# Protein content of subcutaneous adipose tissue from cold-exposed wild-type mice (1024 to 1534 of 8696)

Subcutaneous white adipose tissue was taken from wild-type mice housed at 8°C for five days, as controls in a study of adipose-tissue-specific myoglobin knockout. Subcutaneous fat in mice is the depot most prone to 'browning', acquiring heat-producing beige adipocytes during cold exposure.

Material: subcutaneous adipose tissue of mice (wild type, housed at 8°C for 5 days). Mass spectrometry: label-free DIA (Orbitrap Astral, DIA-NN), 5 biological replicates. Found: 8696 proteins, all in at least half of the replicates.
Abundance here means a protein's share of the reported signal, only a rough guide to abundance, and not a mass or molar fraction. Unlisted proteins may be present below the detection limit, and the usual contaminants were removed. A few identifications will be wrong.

- Fem1b [Q9Z2G0]	100 ppm
- Hacl1 [Q9QXE0]	100 ppm
- Mfge8 [P21956]	100 ppm
- Ddx1 [Q91VR5]	100 ppm
- Ano10 [Q8BH79]	100 ppm
- Cops3 [O88543]	100 ppm
- Coasy [Q9DBL7]	100 ppm
- Eif3c [Q8R1B4]	100 ppm
- Ckm [P07310]	100 ppm
- Arl8b [Q9CQW2]	100 ppm
- Col18a1 [P39061]	100 ppm
- Rpl6 [P47911]	100 ppm
- Nptn [P97300]	100 ppm
- Pa2g4 [P50580]	100 ppm
- Fkbp3 [Q62446]	100 ppm
- Ndufb5 [Q9CQH3]	100 ppm
- Plod1 [Q9R0E2]	100 ppm
- Npm1 [Q61937]	100 ppm
- Mesd [Q9ERE7]	100 ppm
- Abhd12 [Q99LR1]	100 ppm
- Cbs [Q91WT9]	100 ppm
- Naxe [Q8K4Z3]	100 ppm
- Ablim1 [Q8K4G5]	100 ppm
- Khsrp [Q3U0V1]	100 ppm
- Gyg1 [Q9R062]	99 ppm
- Ptgr1 [Q91YR9]	99 ppm
- Afg2a [Q3UMC0]	99 ppm
- Slc25a22 [Q9D6M3]	99 ppm
- Hip1 [Q8VD75]	98 ppm
- Timm50 [Q9D880]	98 ppm
- Myl12b [Q3THE2]	98 ppm
- Slc4a1 [P04919]	98 ppm
- Asns [Q61024]	98 ppm
- Pdcd6 [P12815]	98 ppm
- Naga [Q9QWR8]	98 ppm
- Apool [Q78IK4]	98 ppm
- Jak1 [P52332]	98 ppm
- Rnps1 [Q99M28]	98 ppm
- Nsf [P46460]	98 ppm
- Hint1 [P70349]	97 ppm
- Nars1 [Q8BP47]	97 ppm
- Psmb2 [Q9R1P3]	97 ppm
- Camk2d [Q6PHZ2]	97 ppm
- Mlf2 [Q99KX1]	97 ppm
- Psmd3 [P14685]	97 ppm
- Ctsz [Q9WUU7]	96 ppm
- Capns1 [O88456]	96 ppm
- Kdsr [Q6GV12]	96 ppm
- Kctd12 [Q6WVG3]	96 ppm
- Ap3b1 [Q9Z1T1]	96 ppm
- Ube2d3 [P61079]	96 ppm
- Sec61b [Q9CQS8]	96 ppm
- Usp14 [Q9JMA1]	96 ppm
- Gba2 [Q69ZF3]	96 ppm
- F2 [P19221]	96 ppm
- Arhgdib [Q61599]	95 ppm
- Clec10a [P49300]	95 ppm
- Cd81 [P35762]	95 ppm
- Tmpo [Q61033]	95 ppm
- Get3 [O54984]	95 ppm
- Rpl34 [Q9D1R9]	95 ppm
- Ank2 [Q8C8R3]	95 ppm
- Gpx7 [Q99LJ6]	95 ppm
- Bphl [Q8R164]	95 ppm
- Inhca [Q9DBD0]	95 ppm
- Elavl1 [P70372]	95 ppm
- Sec11a [Q9R0P6]	95 ppm
- Psmd6 [Q99JI4]	94 ppm
- Snrpd1 [P62315]	94 ppm
- Cast [P51125]	94 ppm
- Cyfip1 [Q7TMB8]	93 ppm
- Ndufs5 [Q99LY9]	93 ppm
- Acsf2 [Q8VCW8]	93 ppm
- Txnl1 [Q8CDN6]	93 ppm
- Sepsecs [Q6P6M7]	93 ppm
- Ppt1 [O88531]	92 ppm
- Svep1 [A2AVA0]	92 ppm
- Hnrnph2 [P70333]	92 ppm
- Maoa [Q64133]	92 ppm
- Tppp3 [Q9CRB6]	92 ppm
- Acss2 [Q9QXG4]	92 ppm
- Cpne1 [Q8C166]	92 ppm
- Vamp3 [P63024]	92 ppm
- Map4 [P27546]	91 ppm
- Tmtc3 [Q8BRH0]	91 ppm
- Blmh [Q8R016]	91 ppm
- Bcam [Q9R069]	91 ppm
- Pebp1 [P70296]	91 ppm
- Sgpl1 [Q8R0X7]	91 ppm
- Tardbp [Q921F2]	91 ppm
- Rpl13 [P47963]	90 ppm
- Mapre1 [Q61166]	90 ppm
- Chp1 [P61022]	90 ppm
- Ssr4 [Q62186]	90 ppm
- B2m [P01887]	90 ppm
- Baz2a [Q91YE5]	90 ppm
- Dync1i2 [O88487]	90 ppm
- Pakap [O54931]	90 ppm
- Erp29 [P57759]	90 ppm
- Tgfbi [P82198]	90 ppm
- Fads3 [Q9JJE7]	90 ppm
- Naxd [Q9CZ42]	90 ppm
- Psmc6 [P62334]	90 ppm
- Lypla1 [P97823]	90 ppm
- Sptb [P15508]	90 ppm
- Eif3f [Q9DCH4]	90 ppm
- Dync1li1 [Q8R1Q8]	89 ppm
- Rpl17 [Q9CPR4]	89 ppm
- Ppp2r1b [Q7TNP2]	89 ppm
- Derl1 [Q99J56]	89 ppm
- Kdr [P35918]	89 ppm
- Rps24 [P62849]	89 ppm
- Ap2b1 [Q9DBG3]	88 ppm
- Nsdhl [Q9R1J0]	88 ppm
- Eif3e [P60229]	88 ppm
- Entpd5 [Q9WUZ9]	88 ppm
- Septin11 [Q8C1B7]	88 ppm
- Vac14 [Q80WQ2]	88 ppm
- Sri [Q6P069]	88 ppm
- Cbr4 [Q91VT4]	88 ppm
- Eif3b [Q8JZQ9]	88 ppm
- Pecam1 [Q08481]	88 ppm
- Tmed5 [Q9CXE7]	88 ppm
- Serping1 [P97290]	88 ppm
- Carhsp1 [Q9CR86]	87 ppm
- Acp6 [Q8BP40]	87 ppm
- Eci2 [Q9WUR2]	87 ppm
- Hspa1l [P16627]	87 ppm
- Anpep [P97449]	87 ppm
- Cpne3 [Q8BT60]	87 ppm
- Lrpap1 [P55302]	87 ppm
- Chmp5 [Q9D7S9]	87 ppm
- Glb1 [P23780]	87 ppm
- Suclg2 [Q9Z2I8]	87 ppm
- Col1a1 [P11087]	87 ppm
- Ctnna1 [P26231]	87 ppm
- Cpt1a [P97742]	86 ppm
- Pik3cb [Q8BTI9]	86 ppm
- Psmd14 [O35593]	86 ppm
- Gys1 [Q9Z1E4]	86 ppm
- Prkaca [P05132]	86 ppm
- Opa1 [P58281]	86 ppm
- Appl2 [Q8K3G9]	86 ppm
- Rock2 [P70336]	86 ppm
- Tmem14c [Q9CQN6]	85 ppm
- Rab35 [Q6PHN9]	85 ppm
- Pitpnb [P53811]	85 ppm
- Hmgb2 [P30681]	85 ppm
- Eloc [P83940]	85 ppm
- Rpl19 [P84099]	85 ppm
- Cdc37 [Q61081]	84 ppm
- Snx12 [O70493]	84 ppm
- Septin9 [Q80UG5]	84 ppm
- Atl2 [Q6PA06]	84 ppm
- Slc16a1 [P53986]	84 ppm
- Tpp2 [Q64514]	84 ppm
- Hint2 [Q9D0S9]	84 ppm
- Gpat3 [Q8C0N2]	84 ppm
- Dad1 [P61804]	84 ppm
- Tmem167a [Q9CR64]	84 ppm
- Dhfr [P00375]	83 ppm
- Synpo2 [Q91YE8]	83 ppm
- Plxna4 [Q80UG2]	83 ppm
- Clic1 [Q9Z1Q5]	83 ppm
- Tbca [P48428]	83 ppm
- Faf1 [P54731]	83 ppm
- Myo18a [Q9JMH9]	83 ppm
- Mfap2 [P55002]	83 ppm
- Ykt6 [Q9CQW1]	83 ppm
- Txnrd1 [Q9JMH6]	83 ppm
- Cyp27a1 [Q9DBG1]	83 ppm
- Bpgm [P15327]	82 ppm
- Gabarapl2 [P60521]	82 ppm
- Stx2 [Q00262]	82 ppm
- Vps11 [Q91W86]	82 ppm
- Mup17 [B5X0G2]	82 ppm
- Nmt1 [O70310]	82 ppm
- Trim65 [Q8BFW4]	82 ppm
- Pgrmc2 [Q80UU9]	82 ppm
- Vps26b [Q8C0E2]	81 ppm
- Tiprl [Q8BH58]	81 ppm
- Klc1 [O88447]	81 ppm
- Cryzl2 [Q3UNZ8]	81 ppm
- Asl [Q91YI0]	81 ppm
- Fech [P22315]	81 ppm
- Xpnpep1 [Q6P1B1]	81 ppm
- Txndc5 [Q91W90]	81 ppm
- Cops6 [O88545]	81 ppm
- Macroh2a1 [Q9QZQ8]	80 ppm
- Srm [Q64674]	80 ppm
- C1qtnf9 [Q4ZJN1]	80 ppm
- Alad [P10518]	80 ppm
- Myo1d [Q5SYD0]	80 ppm
- Ppp1cb [P62141]	80 ppm
- Col4a2 [P08122]	80 ppm
- Cyb5b [Q9CQX2]	80 ppm
- Abat [P61922]	80 ppm
- Galm [Q8K157]	80 ppm
- Ttc38 [A3KMP2]	80 ppm
- Pepd [Q11136]	80 ppm
- Aqp7 [O54794]	79 ppm
- Tspo [P50637]	79 ppm
- Tmx3 [Q8BXZ1]	79 ppm
- Tapbp [Q9R233]	79 ppm
- Fetub [Q9QXC1]	79 ppm
- Tpp1 [O89023]	79 ppm
- Cox7c [P17665]	78 ppm
- Nit2 [Q9JHW2]	78 ppm
- Fis1 [Q9CQ92]	78 ppm
- Atp6v1h [Q8BVE3]	78 ppm
- Phlda3 [Q9WV95]	78 ppm
- Mfn2 [Q80U63]	78 ppm
- Aldh3b1 [Q80VQ0]	78 ppm
- Got1 [P05201]	78 ppm
- Cspg4 [Q8VHY0]	78 ppm
- Tomm70 [Q9CZW5]	77 ppm
- Efr3a [Q8BG67]	77 ppm
- Acss3 [Q14DH7]	77 ppm
- Ppp6c [Q9CQR6]	77 ppm
- Rpl28 [P41105]	77 ppm
- Ptrh2 [Q8R2Y8]	77 ppm
- Prdx4 [O08807]	77 ppm
- Psmd8 [Q9CX56]	77 ppm
- Dpysl3 [Q62188]	77 ppm
- Sec13 [Q9D1M0]	77 ppm
- Tpm3 [P21107]	77 ppm
- Ndufv2 [Q9D6J6]	77 ppm
- Ptgr3 [Q8BGC4]	77 ppm
- Ago2 [Q8CJG0]	77 ppm
- Tmed4 [Q8R1V4]	77 ppm
- Psmb8 [P28063]	77 ppm
- Srsf7 [Q8BL97]	77 ppm
- Pmm2 [Q9Z2M7]	76 ppm
- Sdhd [Q9CXV1]	76 ppm
- Ldah [Q8BVA5]	76 ppm
- Ndufa5 [Q9CPP6]	76 ppm
- Kif5b [Q61768]	76 ppm
- Col14a1 [Q80X19]	76 ppm
- Fbxo4 [Q8CHQ0]	76 ppm
- Pih1d1 [Q9CQJ2]	76 ppm
- Ppp4c [P97470]	75 ppm
- Trappc3 [O55013]	75 ppm
- Picalm [Q7M6Y3]	75 ppm
- Prph [P15331]	75 ppm
- Rab34 [Q64008]	75 ppm
- Scfd1 [Q8BRF7]	75 ppm
- Macf1 [Q9QXZ0]	75 ppm
- Atad3a [Q925I1]	75 ppm
- Ctsc [P97821]	75 ppm
- Cd300lg [Q1ERP8]	75 ppm
- Jagn1 [Q5XKN4]	75 ppm
- Gvin1 [Q80SU7]	75 ppm
- Dynll1 [P63168]	75 ppm
- Alkbh6 [Q8K2U2]	75 ppm
- Lnpep [Q8C129]	74 ppm
- Rab5a [Q9CQD1]	74 ppm
- Usp9x [P70398]	74 ppm
- Vcan [Q62059]	74 ppm
- Gpd1l [Q3ULJ0]	74 ppm
- Rpl35 [Q6ZWV7]	74 ppm
- Apeh [Q8R146]	74 ppm
- Tm9sf3 [Q9ET30]	74 ppm
- Psme2 [P97372]	74 ppm
- Psmd4 [O35226]	74 ppm
- Cox5a [P12787]	74 ppm
- Vwa8 [Q8CC88]	74 ppm
- Psmd7 [P26516]	74 ppm
- Stt3b [Q3TDQ1]	73 ppm
- Rars1 [Q9D0I9]	73 ppm
- Stx4 [P70452]	73 ppm
- Strap [Q9Z1Z2]	73 ppm
- Kras [P32883]	73 ppm
- Ighv1-62-3/Ighv1-72 [P01754]	73 ppm
- Syp [Q62277]	73 ppm
- Ndrg1 [Q62433]	73 ppm
- Nadsyn1 [Q711T7]	73 ppm
- Nnt [Q61941]	73 ppm
- Myl6b [Q8CI43]	72 ppm
- Chchd6 [Q91VN4]	72 ppm
- Rpl15 [Q9CZM2]	72 ppm
- Cttn [Q60598]	72 ppm
- Hmgcl [P38060]	72 ppm
- Eif3l [Q8QZY1]	72 ppm
- Egfr [Q01279]	72 ppm
- Ndufa7 [Q9Z1P6]	72 ppm
- Itih2 [Q61703]	72 ppm
- Smurf1 [Q9CUN6]	72 ppm
- Atp6v1d [P57746]	72 ppm
- Myh11 [O08638]	72 ppm
- Rexo2 [Q9D8S4]	72 ppm
- Gps1 [Q99LD4]	72 ppm
- Fhod1 [Q6P9Q4]	72 ppm
- Rab6a [P35279]	72 ppm
- Cox7a1 [P56392]	72 ppm
- Rpl27 [P61358]	71 ppm
- Eif3g [Q9Z1D1]	71 ppm
- Nln [Q91YP2]	71 ppm
- Esyt2 [Q3TZZ7]	71 ppm
- Actg2 [P63268]	71 ppm
- Rdx [P26043]	71 ppm
- Nefl [P08551]	71 ppm
- Uox [P25688]	71 ppm
- Bcl2l13 [P59017]	71 ppm
- Serpind1 [P49182]	71 ppm
- Hsd17b8 [P50171]	71 ppm
- Adsl [P54822]	71 ppm
- Srsf1 [Q6PDM2]	71 ppm
- Timm44 [O35857]	71 ppm
- Rpl26 [P61255]	70 ppm
- Galk1 [Q9R0N0]	70 ppm
- Lrpprc [Q6PB66]	70 ppm
- Actr1b [Q8R5C5]	70 ppm
- Acad10 [Q8K370]	70 ppm
- Gab2 [Q9Z1S8]	70 ppm
- Scarb2 [O35114]	70 ppm
- Atp13a1 [Q9EPE9]	70 ppm
- Stag2 [O35638]	70 ppm
- Rpl4 [Q9D8E6]	70 ppm
- Tsn [Q62348]	69 ppm
- Nudt5 [Q9JKX6]	69 ppm
- Pbxip1 [Q3TVI8]	69 ppm
- Rab32 [Q9CZE3]	69 ppm
- Enpep [P16406]	69 ppm
- Echdc2 [Q3TLP5]	69 ppm
- Tst [P52196]	69 ppm
- Rpl9 [P51410]	69 ppm
- Prpf8 [Q99PV0]	69 ppm
- Snx6 [Q6P8X1]	69 ppm
- Rpap3 [Q9D706]	68 ppm
- Rab21 [P35282]	68 ppm
- Hebp1 [Q9R257]	68 ppm
- Fundc2 [Q9D6K8]	68 ppm
- Gspt1 [Q8R050]	68 ppm
- Pgp [Q8CHP8]	68 ppm
- Ebp [P70245]	68 ppm
- Nek9 [Q8K1R7]	68 ppm
- Trappc12 [Q8K2L8]	68 ppm
- Fn1 [P11276]	68 ppm
- P01680 (Ig kappa chain V-IV region S107B)	68 ppm
- Atp6v1c1 [Q9Z1G3]	68 ppm
- Cacna2d1 [O08532]	68 ppm
- Stxbp2 [Q64324]	68 ppm
- Bckdhb [Q6P3A8]	68 ppm
- Snta1 [Q61234]	67 ppm
- Col4a1 [P02463]	67 ppm
- Skic2 [Q6NZR5]	67 ppm
- Htatip2 [Q9Z2G9]	67 ppm
- Ablim3 [Q69ZX8]	67 ppm
- Rpl21 [O09167]	67 ppm
- Rps15 [P62843]	67 ppm
- Ralb [Q9JIW9]	67 ppm
- Cfi [Q61129]	67 ppm
- Kdelr1 [Q99JH8]	67 ppm
- Pak2 [Q8CIN4]	67 ppm
- Fmo2 [Q8K2I3]	67 ppm
- Capn1 [O35350]	67 ppm
- Fbp1 [Q9QXD6]	67 ppm
- Srpra [Q9DBG7]	67 ppm
- Ap1g1 [P22892]	66 ppm
- Rcor3 [Q6PGA0]	66 ppm
- Kars1 [Q99MN1]	66 ppm
- Jup [Q02257]	66 ppm
- Dock8 [Q8C147]	66 ppm
- Epb41l1 [Q9Z2H5]	66 ppm
- Cd59a [O55186]	66 ppm
- Pals1 [Q9JLB2]	66 ppm
- Thnsl1 [Q8BH55]	66 ppm
- Hsd17b11 [Q9EQ06]	66 ppm
- Ifitm3 [Q9CQW9]	66 ppm
- Cstf1 [Q99LC2]	66 ppm
- Plpbp [Q9Z2Y8]	66 ppm
- Akr1e2 [Q9DCT1]	66 ppm
- Rpl18a [P62717]	66 ppm
- Rab8a [P55258]	66 ppm
- Srsf3 [P84104]	66 ppm
- Elmo1 [Q8BPU7]	66 ppm
- Nup153 [E9Q3G8]	66 ppm
- Rpl8 [P62918]	66 ppm
- Snrnp200 [Q6P4T2]	66 ppm
- Serpina10 [Q8R121]	65 ppm
- Coro1a [O89053]	65 ppm
- Aimp1 [P31230]	65 ppm
- Creld1 [Q91XD7]	65 ppm
- Wdr82 [Q8BFQ4]	65 ppm
- Ufc1 [Q9CR09]	65 ppm
- Uaca [Q8CGB3]	65 ppm
- Numa1 [E9Q7G0]	65 ppm
- Azgp1 [Q64726]	65 ppm
- Hk1 [P17710]	65 ppm
- Cops4 [O88544]	65 ppm
- Map2k4 [P47809]	65 ppm
- Slc25a24 [Q8BMD8]	65 ppm
- Pxn [Q8VI36]	65 ppm
- Pex14 [Q9R0A0]	64 ppm
- Rab5b [P61021]	64 ppm
- Sf3b6 [P59708]	64 ppm
- Acot13 [Q9CQR4]	64 ppm
- Tgfb1i1 [Q62219]	64 ppm
- Erp44 [Q9D1Q6]	64 ppm
- Adpgk [Q8VDL4]	64 ppm
- Nipsnap1 [O55125]	64 ppm
- Fbxo3 [Q9DC63]	64 ppm
- Dazap1 [Q9JII5]	64 ppm
- Cep170 [Q6A065]	64 ppm
- Aspa [Q8R3P0]	64 ppm
- Spcs2 [Q9CYN2]	64 ppm
- Arg1 [Q61176]	64 ppm
- Hars1 [Q61035]	64 ppm
- Cpt1b [Q924X2]	64 ppm
- Paics [Q9DCL9]	64 ppm
- Ube2m [P61082]	63 ppm
- Nras [P08556]	63 ppm
- Ptges3 [Q9R0Q7]	63 ppm
- Ppp3ca [P63328]	63 ppm
- Rragc [Q99K70]	63 ppm
- Tpd52l2 [Q9CYZ2]	63 ppm
- Rps6 [P62754]	63 ppm
- Vps35l [Q8BWQ6]	63 ppm
- Farsb [Q9WUA2]	63 ppm
- P84750 (Ig kappa chain V region Mem5)	63 ppm
- Aacs [Q9D2R0]	63 ppm
- Sqor [Q9R112]	63 ppm
- Spg7 [Q3ULF4]	63 ppm
- Rab3gap2 [Q8BMG7]	63 ppm
- Nomo1 [Q6GQT9]	63 ppm
- Hdgf [P51859]	63 ppm
- Manf [Q9CXI5]	63 ppm
- Prpf19 [Q99KP6]	63 ppm
- Sorbs2 [Q3UTJ2]	63 ppm
- Acot7 [Q91V12]	62 ppm
- Pitrm1 [Q8K411]	62 ppm
- Mapk14 [P47811]	62 ppm
- Slc22a3 [Q9WTW5]	62 ppm
- Cryz [P47199]	62 ppm
- Sumo2 [P61957]	62 ppm
- Isoc2a [P85094]	62 ppm
- Odr4 [Q4PJX1]	62 ppm
- Stat1 [P42225]	62 ppm
- Snx1 [Q9WV80]	62 ppm
- Tollip [Q9QZ06]	62 ppm
- Myl6 [Q60605]	61 ppm
- Tlcd1 [Q99JT6]	61 ppm
- Tmem33 [Q9CR67]	61 ppm
- Ncln [Q8VCM8]	61 ppm
- Sgce [O70258]	61 ppm
- Clip1 [Q922J3]	61 ppm
- Mat2b [Q99LB6]	61 ppm
- Atad1 [Q9D5T0]	61 ppm
- Fgl2 [P12804]	61 ppm
- Pgls [Q9CQ60]	61 ppm
- Trappc6b [Q9D289]	61 ppm
- C8a [Q8K182]	61 ppm
- Sfxn3 [Q91V61]	61 ppm
- Slc2a4 [P14142]	61 ppm
- Mcts1 [Q9DB27]	61 ppm
- Ostf1 [Q62422]	61 ppm
- Alg2 [Q9DBE8]	61 ppm
- Sumo3 [Q9Z172]	61 ppm
- Qki [Q9QYS9]	60 ppm
- Cab39 [Q06138]	60 ppm
- Niban2 [Q8R1F1]	60 ppm
- Eif6 [O55135]	60 ppm
- Ints7 [Q7TQK1]	60 ppm
- Arf6 [P62331]	60 ppm
- Dnaja1 [P63037]	60 ppm
- Suox [Q8R086]	60 ppm
- Rasa4 [Q6PFQ7]	60 ppm
- Tmem45b [Q8VCZ2]	60 ppm
- Ptp4a1 [Q63739]	60 ppm
- Gnpat [P98192]	60 ppm
- Tlk1 [Q8C0V0]	60 ppm
- Ddx6 [P54823]	60 ppm
- Nono [Q99K48]	60 ppm
- Snrpb [P27048]	60 ppm
- Cdipt [Q8VDP6]	60 ppm
- Cog6 [Q8R3I3]	60 ppm
- Cisd2 [Q9CQB5]	60 ppm
- Scamp2 [Q9ERN0]	59 ppm
- Nckap1 [P28660]	59 ppm
- Gnai3 [Q9DC51]	59 ppm
- Hnmt [Q91VF2]	59 ppm
- Yars1 [Q91WQ3]	59 ppm
- Dglucy [Q8BH86]	59 ppm
- Dab2 [P98078]	59 ppm
- Tars1 [Q9D0R2]	59 ppm
- Aldh5a1 [Q8BWF0]	59 ppm
- Abhd16a [Q9Z1Q2]	59 ppm
- Plin3 [Q9DBG5]	59 ppm
- Ube2j1 [Q9JJZ4]	59 ppm
- Fahd2a [Q3TC72]	59 ppm
- Yif1b [Q9CX30]	59 ppm
- Afdn [Q9QZQ1]	59 ppm
- Pigs [Q6PD26]	58 ppm
- Stim1 [P70302]	58 ppm
- Metap2 [O08663]	58 ppm
- Lss [Q8BLN5]	58 ppm
- Ppp2r2a [Q6P1F6]	58 ppm
- Hmgcs1 [Q8JZK9]	58 ppm
- Tmco1 [Q921L3]	58 ppm
- Vat1l [Q80TB8]	58 ppm
- Lactb2 [Q99KR3]	58 ppm
- Hpd [P49429]	58 ppm
- Pdk2 [Q9JK42]	58 ppm
- Ly6c1 [P0CW02]	58 ppm
- Optn [Q8K3K8]	58 ppm
- Hp1bp3 [Q3TEA8]	58 ppm
- Prpsap2 [Q8R574]	58 ppm
- Cops2 [P61202]	58 ppm
- Ndufb7 [Q9CR61]	57 ppm
- Vps45 [P97390]	57 ppm
- Prkag1 [O54950]	57 ppm